Title: Proteins in sheared type IV pilus preparations from Kingella kingae strain KK03

Kingella kingae, a pediatric pathogen behind bone and joint infections, uses type IV pili for adherence to host cells, twitching motility and DNA uptake. Pili were sheared from wild-type KK03 bacteria grown on chocolate agar. They were cleared of cells and membrane fragments by centrifugation and filtration, then collected by ammonium sulfate precipitation. The pilus fiber is built mainly from the major pilin PilA1, and low-abundance minor pilins and the PilC adhesins are also present.

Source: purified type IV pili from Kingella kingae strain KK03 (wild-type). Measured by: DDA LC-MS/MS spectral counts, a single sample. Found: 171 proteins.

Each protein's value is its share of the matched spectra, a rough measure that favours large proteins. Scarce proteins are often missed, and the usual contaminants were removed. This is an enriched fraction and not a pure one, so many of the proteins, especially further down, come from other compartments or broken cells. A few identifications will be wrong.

- pilA1 – PilA1	9.3%
- pilC2 – PilC2	8.4%
- rtxA – Cytolysin RtxA	7.7%
- pilC1 – PilC1	3.7%
- porB_2 – Porin	3.4%
- NCTC10529_01327 – Factor H binding protein-like C-terminal domain-containing protein	2.3%
- NCTC10529_01295 – Tfp pilus assembly protein PilW	2%
- NCTC10529_01671 – Serralysin	2%
- NCTC10529_00074 – Outer membrane protein NMB0088	1.9%
- porB_1 – Porin	1.9%
- pilA2 – PilA2	1.8%
- NCTC10529_01296 – Tfp pilus assembly protein PilX	1.8%
- aphA – Class B acid phosphatase	1.5%
- NCTC10529_01693 – Outer membrane protein beta-barrel domain-containing protein	1.4%
- NCTC10529_00687 – Lipoprotein GNA1870 C terminal like	1.4%
- NCTC10529_01113 – LysM domain/BON superfamily protein	1.3%
- bamA – Outer membrane protein assembly factor BamA	1.2%
- tbpB_2 – Transferrin-binding protein 2	1.1%
- NCTC10529_00437 – Opacity protein and related surface antigens	1.1%
- msrAB – Multifunctional fusion protein	1.1%
- NCTC10529_02061 – Uncharacterized protein, YkwD family	0.91%
- pilQ – PilQ	0.91%
- NCTC10529_01231 – Transferrin binding protein-like solute binding protein	0.81%
- cya – Cyclolysin	0.81%
- NCTC10529_01511 – Lipoprotein	0.78%
- rmpM – Outer membrane protein class 4	0.75%
- hgpA – Heme-repressible hemoglobin-binding protein	0.75%
- NCTC10529_00212 – Peptidyl-prolyl cis-trans isomerase SurA	0.72%
- NCTC10529_01094 – Hemoglobin-haptoglobin-utilization protein	0.69%
- cirA – Colicin I receptor	0.66%
- NCTC10529_00457 – Membrane-bound lysozyme-inhibitor of c-type lysozyme	0.63%
- rplB – Large ribosomal subunit protein uL2	0.6%
- pilE1_2 – Pilin	0.56%
- NCTC10529_00029 – Bacterial protein of uncharacterized function (DUF883)	0.53%
- cbf2 – peptidylprolyl isomerase	0.53%
- NCTC10529_00099 – Probable CtpA-like serine protease	0.5%
- cpdB – 2',3'-cyclic-nucleotide 2'-phosphodiesterase/3'-nucleotidase	0.47%
- NCTC10529_01356 – Outer membrane cobalamin receptor protein	0.47%
- hxuC – Heme/hemopexin utilization protein C	0.44%
- hel – Outer membrane protein P4	0.44%
- ushA – Bifunctional UDP-sugar hydrolase/5'-nucleotidase periplasmic	0.44%
- NCTC10529_01294 – Tfp pilus assembly protein PilV	0.44%
- NCTC10529_01246 – Predicted O-linked N-acetylglucosamine transferase, SPINDLY family	0.44%
- fimA – Type II secretion system protein H	0.44%
- rplL – Large ribosomal subunit protein bL12	0.41%
- NCTC10529_00113 – Chemotaxis phosphatase CheX-like domain-containing protein	0.38%
- fusA – Elongation factor G	0.38%
- NCTC10529_00620 – Periplasmic chaperone	0.38%
- tig – Trigger factor	0.38%
- NCTC10529_00882 – Lipoprotein	0.34%
- NCTC10529_02023 – Lipoprotein	0.34%
- NCTC10529_01568 – Protoporphyrinogen oxidase	0.34%
- artI_2 – ABC transporter arginine-binding protein	0.34%
- NCTC10529_00273 – Small GTP-binding protein domain	0.31%
- NCTC10529_01297 – Major pilin subunit	0.31%
- NCTC10529_00183 – Hybrid peroxiredoxin hyPrx5	0.31%
- NCTC10529_01597 – Uncharacterized protein	0.31%
- rpsA – 30S ribosomal protein S1	0.31%
- tbpB_1 – Transferrin-binding protein B	0.31%
- yiaD – Inner membrane lipoprotein YiaD	0.28%
- rplC – Large ribosomal subunit protein uL3	0.28%
- comL – Outer membrane protein assembly factor BamD	0.28%
- argG – Argininosuccinate synthase	0.28%
- prlC_1 – oligopeptidase A	0.28%
- NCTC10529_00785 – TraB family	0.28%
- tbp1 – Transferrin-binding protein 1	0.28%
- knh – Knh	0.28%
- NCTC10529_01326 – TPR repeat-containing protein NMB0313	0.28%
- NCTC10529_00312 – Oxidative stress defense protein	0.28%
- rplD – Large ribosomal subunit protein uL4	0.28%
- lolA – Outer-membrane lipoprotein carrier protein	0.25%
- NCTC10529_00853 – Uncharacterized protein	0.25%
- NCTC10529_01803 – Uncharacterized enzyme of heme biosynthesis	0.25%
- rplT – Large ribosomal subunit protein bL20	0.25%
- NCTC10529_00269 – YceI-like domain	0.25%
- rpsB – Small ribosomal subunit protein uS2	0.25%
- NCTC10529_01206 – Phospholipase A1	0.25%
- rplY – Large ribosomal subunit protein bL25	0.25%
- yclQ – Uncharacterized ABC transporter solute-binding protein yclQ	0.25%
- potF_2 – Putrescine-binding periplasmic protein	0.22%
- mdh – Malate dehydrogenase	0.22%
- frzE – Chemotaxis protein CheA	0.22%
- NCTC10529_00272 – Roadblock/LC7 domain	0.22%
- fkpA – Peptidyl-prolyl cis-trans isomerase	0.22%
- metQ – D-methionine-binding lipoprotein metQ	0.22%
- NCTC10529_01688 – Lipoprotein	0.22%
- sucB – Dihydrolipoyllysine-residue succinyltransferase component of 2-oxoglutarate dehydrogenase complex	0.22%
- mucD – Probable periplasmic serine endoprotease DegP-like	0.22%
- dsbC – Thiol:disulfide interchange protein	0.22%
- rplA – Large ribosomal subunit protein uL1	0.22%
- NCTC10529_00479 – Nickel uptake substrate-specific transmembrane region	0.22%
- ftsZ – Cell division protein FtsZ	0.19%
- atpF – ATP synthase subunit b	0.19%
- rplK – Large ribosomal subunit protein uL11	0.19%
- NCTC10529_00748 – Uncharacterized protein	0.19%
- secB – Protein-export protein SecB	0.19%
- tsf – Elongation factor Ts	0.19%
- NCTC10529_00274 – Alpha-glucan phosphorylase	0.19%
- acnB – Aconitate hydratase B	0.19%
- NCTC10529_00275 – 23S rRNA methyltransferase	0.19%
- atpA – ATP synthase subunit alpha	0.19%
- NCTC10529_01598 – Lipoprotein	0.16%
- rpsL – Small ribosomal subunit protein uS12	0.16%
- mlaC – Probable phospholipid-binding protein mlaC	0.16%
- NCTC10529_00811 – Roadblock/LC7 domain	0.16%
- aceE – Pyruvate dehydrogenase E1 component	0.16%
- minD_2 – Septum site-determining protein MinD	0.16%
- NCTC10529_00976 – Tfp pilus assembly protein PilE	0.16%
- pyrH – Uridylate kinase	0.16%
- gtaB – UTP--glucose-1-phosphate uridylyltransferase	0.16%
- tcyA – L-cystine-binding protein tcyA	0.16%
- mltB – Membrane-bound lytic murein transglycosylase B	0.13%
- mglB – D-galactose/methyl-galactoside binding periplasmic protein MglB	0.13%
- NCTC10529_00249 – Uncharacterized protein conserved in bacteria with a cystatin-like fold	0.13%
- NCTC10529_01795 – CNP1-like family	0.13%
- dsbA – Thiol:disulfide interchange protein DsbA	0.13%
- NCTC10529_00751 – Heme oxygenase	0.13%
- NCTC10529_00407 – SmpA / OmlA family	0.13%
- NCTC10529_01634 – TPR repeat-containing protein NMB0313	0.13%
- pspE – Thiosulfate sulfurtransferase PspE	0.13%
- smpA – Outer membrane protein assembly factor BamE	0.13%
- oppA – Periplasmic oligopeptide-binding protein	0.13%
- efp – Elongation factor P	0.13%
- NCTC10529_00738 – Sel1 repeat	0.13%
- rpsF – Small ribosomal subunit protein bS6	0.13%
- ssaB – Saliva-binding protein	0.13%
- NCTC10529_01645 – SGNH hydrolase-type esterase domain-containing protein	0.13%
- rpsI – Small ribosomal subunit protein uS9	0.13%
- fcuA – Ferrichrome receptor FcuA	0.13%
- NCTC10529_00020 – Uncharacterized protein	0.13%
- NCTC10529_00054 – Polysaccharide export protein Wza	0.13%
- atpD – ATP synthase subunit beta	0.13%
- NCTC10529_00606 – DNA-binding transcriptional repressor AcrR	0.13%
- rpsG – Small ribosomal subunit protein uS7	0.13%
- rplS – Large ribosomal subunit protein bL19	0.13%
- azu – Azurin	0.13%
- rplJ – Large ribosomal subunit protein uL10	0.13%
- NCTC10529_01164 – Uncharacterized protein conserved in bacteria	0.13%
- trpB – Tryptophan synthase beta chain	0.13%
- tal – Transaldolase	0.13%
- typA – Large ribosomal subunit assembly factor BipA	0.13%
- NCTC10529_01870 – Probable amino-acid ABC transporter-binding protein HI_1080	0.13%
- tdh – L-threonine 3-dehydrogenase	0.13%
- NCTC10529_00153 – Uncharacterized protein conserved in bacteria	0.094%
- pilT_2 – Twitching mobility protein	0.094%
- NCTC10529_01062 – Uncharacterized protein	0.094%
- NCTC10529_01355 – ABC-type taurine transport system, periplasmic component	0.094%
- NCTC10529_00463 – ACP-like domain-containing protein	0.094%
- dsbD – Thiol:disulfide interchange protein DsbD	0.094%
- NCTC10529_00653 – Lipoprotein	0.094%
- rplM – Large ribosomal subunit protein uL13	0.094%
- cc4 – Cytochrome c4	0.094%
- accC – Biotin carboxylase	0.094%
- NCTC10529_02036 – Myxococcus xanthus paralogous domain	0.094%
- lpdA – Dihydrolipoyl dehydrogenase	0.094%
- sdhA – Succinate dehydrogenase flavoprotein subunit	0.094%
- serS – Serine--tRNA ligase	0.094%
- gltA – Citrate synthase	0.094%
- NCTC10529_00905 – Probable phosphomannomutase	0.094%
- oprM_2 – Outer membrane protein oprM	0.094%
- hup – HB	0.094%
- NCTC10529_01099 – Uncharacterized protein conserved in bacteria	0.094%
- NCTC10529_01305 – Probable amino-acid ABC transporter-binding protein HI_1080	0.094%
- NCTC10529_00990 – RNA-binding protein HI_1333	0.094%
- rpsC – Small ribosomal subunit protein uS3	0.094%
- NCTC10529_00800 – Autotransporter domain-containing protein	0.094%
- NCTC10529_00134 – ABC-type uncharacterized transport system, periplasmic component	0.094%
- rpsD – Small ribosomal subunit protein uS4	0.094%
- rplE – Large ribosomal subunit protein uL5	0.094%
- engD – Ribosome-binding ATPase YchF	0.094%
- pilM – PilM	0.094%

The major pilin PilA1 and the adhesin PilC2 lead the list, and PilC1, the minor pilins PilW, PilX, PilA2 and PilV, and the secretin PilQ are also detected. Outer membrane proteins such as porins, BamA, transferrin- and heme-binding receptors, along with the secreted RTX toxin RtxA, are prominent. The preparation is therefore pilus-enriched rather than pure. Cytoplasmic proteins such as elongation factor Tu, GroEL, DnaK and ribosomal proteins appear at lower levels, which suggests some cell lysis during shearing.